**A0A131Y0A6 – putative nadh-ubiquinone oxidoreductase ndufs1/75 kda subunit, Ixodes ricinus**

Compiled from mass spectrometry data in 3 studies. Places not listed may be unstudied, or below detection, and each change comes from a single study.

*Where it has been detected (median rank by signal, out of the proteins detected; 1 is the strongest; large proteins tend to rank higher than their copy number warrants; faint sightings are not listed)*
  midgut — rank 260 of 800 (3 studies, 120 to 270)

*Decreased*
  5 days of feeding vs unfed [midgut of adult female Ixodes ricinus ticks]: 2.6x (n=3)
  4 days after detachment vs unfed [midgut of adult female Ixodes ricinus ticks]: 4.8x (n=3)
  6 days after detachment vs unfed [midgut of adult female Ixodes ricinus ticks]: 3.7x (n=3)
  11 days after detachment vs unfed [midgut of adult female Ixodes ricinus ticks]: 2.9x (n=3)